PC 43:0

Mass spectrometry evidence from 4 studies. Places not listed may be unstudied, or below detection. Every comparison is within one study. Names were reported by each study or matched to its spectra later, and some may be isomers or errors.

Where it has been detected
medulla (Mus musculus)  2 studies
pons (Mus musculus)  2 studies
22Rv1 cells (Homo sapiens)  1 study
sciatic nerve (Mus musculus)  1 study
cerebellum (Mus musculus)  1 study
hypothalamus (Mus musculus)  1 study
midbrain (Mus musculus)  1 study
olfactory bulb (Mus musculus)  1 study
thalamus (Mus musculus)  1 study
basal ganglia (Mus musculus)  1 study

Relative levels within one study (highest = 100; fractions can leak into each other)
Mus musculus: medulla 100, pons 82, thalamus 53, midbrain 39, down to hippocampus 1

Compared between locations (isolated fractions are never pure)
brain regions of 92-week-old wild-type C57BL/6N mice; cerebellum vs cerebral cortex: 18x higher (n=16)
brain regions of 92-week-old wild-type C57BL/6N mice; olfactory bulb vs cerebral cortex: 3.6x higher (n=15)